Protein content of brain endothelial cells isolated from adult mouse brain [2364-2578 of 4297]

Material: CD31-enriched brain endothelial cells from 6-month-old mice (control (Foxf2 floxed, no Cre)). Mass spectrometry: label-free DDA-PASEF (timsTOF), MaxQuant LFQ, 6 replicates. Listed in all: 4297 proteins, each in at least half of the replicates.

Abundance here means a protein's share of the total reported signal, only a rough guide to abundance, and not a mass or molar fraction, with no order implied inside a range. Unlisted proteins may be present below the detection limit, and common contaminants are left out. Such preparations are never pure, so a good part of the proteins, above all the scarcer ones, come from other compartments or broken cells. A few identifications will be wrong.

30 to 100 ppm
Gene	Description
Abi2	Abl interactor 2
Acss2	Acetyl-coenzyme A synthetase, cytoplasmic
Adhfe1	Hydroxyacid-oxoacid transhydrogenase, mitochondrial
Ado	2-aminoethanethiol dioxygenase
Agl	Glycogen debranching enzyme
Agps	Alkyldihydroxyacetonephosphate synthase, peroxisomal
Aida	Axin interactor, dorsalization-associated protein
Alox12	Polyunsaturated fatty acid lipoxygenase ALOX12
Ankfy1	Rabankyrin-5
Ap1s2	AP-1 complex subunit sigma-2
Ap3m1	AP-3 complex subunit mu-1
Armc1	Armadillo repeat-containing protein 1
Asl	Argininosuccinate lyase
Atg5	Autophagy protein 5
Atp13a1	Endoplasmic reticulum transmembrane helix translocase
Atp6ap1	V-type proton ATPase subunit S1
Bag5	BAG family molecular chaperone regulator 5
Bcs1l	Mitochondrial chaperone BCS1
Bicd2	Protein bicaudal D homolog 2
Cadm2	Cell adhesion molecule 2
Carhsp1	Calcium-regulated heat stable protein 1
Cdkn2aip	CDKN2A-interacting protein
Chmp3	Charged multivesicular body protein 3
Cldn11	Claudin-11
Cmas	N-acylneuraminate cytidylyltransferase
Coasy	Bifunctional coenzyme A synthase
Creb1	Cyclic AMP-responsive element-binding protein 1
Crkl	Crk-like protein
Cryl1	Lambda-crystallin homolog
Cstf2	Cleavage stimulation factor subunit 2
Cstf3	Cleavage stimulation factor subunit 3
Ctbs	Di-N-acetylchitobiase
Cybc1	Cytochrome b-245 chaperone 1
Cyp51a1	Lanosterol 14-alpha demethylase
Dab2	Disabled homolog 2
Dad1	Dolichyl-diphosphooligosaccharide--protein glycosyltransferase subunit DAD1
Dctn3	Dynactin subunit 3
Dctn5	Dynactin subunit 5
Ddi2	Protein DDI1 homolog 2
Ddx21	Nucleolar RNA helicase 2
Ddx3y	ATP-dependent RNA helicase DDX3Y
Dnajb1	DnaJ homolog subfamily B member 1
Dnajb4	DnaJ homolog subfamily B member 4
Dpy19l1	Protein C-mannosyl-transferase DPY19L1
Dst	Dystonin
Eml4	Echinoderm microtubule-associated protein-like 4
Enah	Protein enabled homolog
Enpp5	Ectonucleotide pyrophosphatase/phosphodiesterase family member 5
Eny2	Transcription and mRNA export factor ENY2
Exoc2	Exocyst complex component 2
Exoc6b	Exocyst complex component 6B
Extl2	Exostosin-like 2
Fam210b	Protein FAM210B, mitochondrial
Fcsk	L-fucose kinase
Fdxr	NADPH:adrenodoxin oxidoreductase, mitochondrial
Fgg	Fibrinogen gamma chain
Fip1l1	Pre-mRNA 3'-end-processing factor FIP1
Folr1	Folate receptor alpha
Gart	Trifunctional purine biosynthetic protein adenosine-3
Gba1	Lysosomal acid glucosylceramidase
Gfm1	Elongation factor G, mitochondrial
Gga1	ADP-ribosylation factor-binding protein GGA1
Ggt1	Glutathione hydrolase 1 proenzyme
Gng7	Guanine nucleotide-binding protein G(I)/G(S)/G(O) subunit gamma-7
Gspt1	Eukaryotic peptide chain release factor GTP-binding subunit ERF3A
Gss	Glutathione synthetase
Gstt3	Glutathione S-transferase theta-3
Hccs	Holocytochrome c-type synthase
Hcls1	Hematopoietic lineage cell-specific protein
Hdhd3	Haloacid dehalogenase-like hydrolase domain-containing protein 3
Hdhd5	Haloacid dehalogenase-like hydrolase domain-containing 5
Hook3	Protein Hook homolog 3
Hras	GTPase HRas
Hsbp1	Heat shock factor-binding protein 1
Hspa12a	Heat shock 70 kDa protein 12A
Ifi47	GTP-binding protein
Inpp5a	Inositol polyphosphate-5-phosphatase A
Irf2bpl	Probable E3 ubiquitin-protein ligase IRF2BPL
Isoc1	Isochorismatase domain-containing protein 1
Itm2c	Integral membrane protein 2C
Kank2	KN motif and ankyrin repeat domain-containing protein 2
Klc4	Kinesin light chain 4
Kpna6	Importin subunit alpha-7
L2hgdh	L-2-hydroxyglutarate dehydrogenase, mitochondrial
Lama2	Laminin subunit alpha-2
Lamb1	Laminin subunit beta-1
Lancl1	Glutathione S-transferase LANCL1
Lrrc8a	Volume-regulated anion channel subunit LRRC8A
Luc7l2	Putative RNA-binding protein Luc7-like 2
Lzic	Protein LZIC
Mag	Myelin-associated glycoprotein
Magohb/Magoh	Protein mago nashi homolog 2
Map1s	Microtubule-associated protein 1S
Mat2b	Methionine adenosyltransferase 2 subunit beta
Mboat7	Membrane-bound acylglycerophosphatidylinositol O-acyltransferase MBOAT7
Mdn1	Midasin
Mfge8	Lactadherin
Mfsd10	Major facilitator superfamily domain-containing protein 10
Mia3	Transport and Golgi organization protein 1 homolog
Mlycd	Malonyl-CoA decarboxylase, mitochondrial
Mpdz	Multiple PDZ domain protein
Mrpl40	Large ribosomal subunit protein mL40
Mrps2	Small ribosomal subunit protein uS2m
Mrps23	Small ribosomal subunit protein mS23
Mrps25	Small ribosomal subunit protein mS25
Mrps30	Large ribosomal subunit protein mL65
Mrps31	Small ribosomal subunit protein mS31
Mtfr1l	Mitochondrial fission regulator 1-like
Mtrex	Exosome RNA helicase MTR4
Nae1	NEDD8-activating enzyme E1 regulatory subunit
Ndrg3	Protein NDRG3
Ndufaf4	NADH dehydrogenase [ubiquinone] 1 alpha subcomplex assembly factor 4
Ndufaf7	Protein arginine methyltransferase NDUFAF7, mitochondrial
Nefl	Neurofilament light polypeptide
Nefm	Neurofilament medium polypeptide
Nif3l1	NIF3-like protein 1
Nlrx1	NLR family member X1
Nmi	N-myc-interactor
Nostrin	Nostrin
Nup153	Nuclear pore complex protein Nup153
Nup62	Nuclear pore glycoprotein p62
Nup88	Nuclear pore complex protein Nup88
Osbp	Oxysterol-binding protein 1
Oxsm	3-oxoacyl-[acyl-carrier-protein] synthase, mitochondrial
Pbxip1	Pre-B-cell leukemia transcription factor-interacting protein 1
Pcdhga4	Protocadherin gamma-A4
Pcyox1l	Prenylcysteine oxidase 1-like
Pcyt1a	Choline-phosphate cytidylyltransferase A
Pds5a	Sister chromatid cohesion protein PDS5 homolog A
Pef1	Peflin
Pex19	Peroxisomal biogenesis factor 19
Pfdn6	Prefoldin subunit 6
Phkb	Phosphorylase b kinase regulatory subunit beta
Plcl1	Inactive phospholipase C-like protein 1
Plscr3	Phospholipid scramblase 3
Pnpt1	Polyribonucleotide nucleotidyltransferase 1, mitochondrial
Pofut1	GDP-fucose protein O-fucosyltransferase 1
Polr2a	DNA-directed RNA polymerase II subunit RPB1
Ppme1	Protein phosphatase methylesterase 1
Ppp1cc	Serine/threonine-protein phosphatase PP1-gamma catalytic subunit
Ppp1r14a	Protein phosphatase 1 regulatory subunit 14A
Prkcb	Protein kinase C beta type
Prpf31	U4/U6 small nuclear ribonucleoprotein Prp31
Psat1	Phosphoserine aminotransferase
Psmb10	Proteasome subunit beta type-10
Ptprm	Receptor-type tyrosine-protein phosphatase mu
Pycr3	Pyrroline-5-carboxylate reductase 3
Q9D937	Uncharacterized protein C11orf98 homolog
Rabl6	Rab-like protein 6
Rae1	mRNA export factor
Ralgapa1	Ral GTPase-activating protein subunit alpha-1
Raly	RNA-binding protein Raly
Ranbp3	Ran-binding protein 3
Rangap1	Ran GTPase-activating protein 1
Rbm25	RNA-binding protein 25
Rdh5	Retinol dehydrogenase 5
Reep2	Receptor expression-enhancing protein 2
Rock1	Rho-associated protein kinase 1
S100a4	Protein S100-A4
Saraf	Store-operated calcium entry-associated regulatory factor
Sart3	Spliceosome associated factor 3, U4/U6 recycling protein
Scamp2	Secretory carrier-associated membrane protein 2
Scarb1	Scavenger receptor class B member 1
Scarf1	Scavenger receptor class F member 1
Scrn3	Secernin-3
Seh1l	Nucleoporin SEH1
Sil1	Nucleotide exchange factor SIL1
Skic8	Superkiller complex protein 8
Slc19a3	Thiamine transporter 2
Slc25a23	Mitochondrial adenyl nucleotide antiporter SLC25A23
Slc25a51	Mitochondrial nicotinamide adenine dinucleotide transporter SLC25A51
Slc5a5	Sodium/iodide cotransporter
Slc6a9	Sodium- and chloride-dependent glycine transporter 1
Smpdl3a	Cyclic GMP-AMP phosphodiesterase SMPDL3A
Smtn	Smoothelin
Snrnp40	U5 small nuclear ribonucleoprotein 40 kDa protein
Snx27	Sorting nexin-27
Sort1	Sortilin
Srgap2	SLIT-ROBO Rho GTPase-activating protein 2
Srp54	Signal recognition particle subunit SRP54
Srp72	Signal recognition particle subunit SRP72
Srp9	Signal recognition particle 9 kDa protein
Stat3	Signal transducer and activator of transcription 3
Stk24	Serine/threonine-protein kinase 24
Sts	Steryl-sulfatase
Stx16	Syntaxin-16
Stx8	Syntaxin-8
Synj1	Synaptojanin-1
Synj2bp	Synaptojanin-2-binding protein
Tagln3	Transgelin-3
Tap1	Antigen peptide transporter 1
Tap2	Antigen peptide transporter 2
Tbc1d2	TBC1 domain family member 2A
Tbcel	Tubulin-specific chaperone cofactor E-like protein
Timm17b	Mitochondrial import inner membrane translocase subunit Tim17-B
Tmem11	Transmembrane protein 11, mitochondrial
Tmem126a	Transmembrane protein 126A
Tmem165	Putative divalent cation/proton antiporter TMEM165
Tmem260	Protein O-mannosyl-transferase TMEM260
Tomm34	Mitochondrial import receptor subunit TOM34
Top2b	DNA topoisomerase 2-beta
Trappc3	Trafficking protein particle complex subunit 3
Trappc8	Trafficking protein particle complex 8
Ttc38	Tetratricopeptide repeat protein 38
Uap1l1	UDP-N-acetylhexosamine pyrophosphorylase-like protein 1
Ube2g2	Ubiquitin-conjugating enzyme E2 G2
Ube2z	Ubiquitin-conjugating enzyme E2 Z
Upp1	Uridine phosphorylase 1
Uqcc1	Ubiquinol-cytochrome c reductase complex assembly factor 1
Usp9x	Ubiquitin carboxyl-terminal hydrolase 9X
Vamp4	Vesicle-associated membrane protein 4
Vmp1	Vacuole membrane protein 1
Vps37c	Vacuolar protein sorting-associated protein 37C
Wdr82	WD repeat-containing protein 82
Xrn2	5'-3' exoribonuclease 2